**rpl302 (Large ribosomal subunit protein uL3B), Schizosaccharomyces pombe [P36584]**

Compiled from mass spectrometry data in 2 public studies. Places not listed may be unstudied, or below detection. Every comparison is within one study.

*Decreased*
  Schizosaccharomyces pombe whole-cell lysates; phosphate-free medium for 8 h vs before starvation: 2.8x
  Schizosaccharomyces pombe whole-cell lysates; phosphate-free medium for 12 h vs before starvation: 3.8x
  Schizosaccharomyces pombe whole-cell lysates; phosphate-free medium for 24 h vs before starvation: 5.5x

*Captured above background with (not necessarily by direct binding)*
  anti-GFP pull-downs from fission yeast cells; Hap2-GFP pull-down vs untagged control: 3.6x (n=3)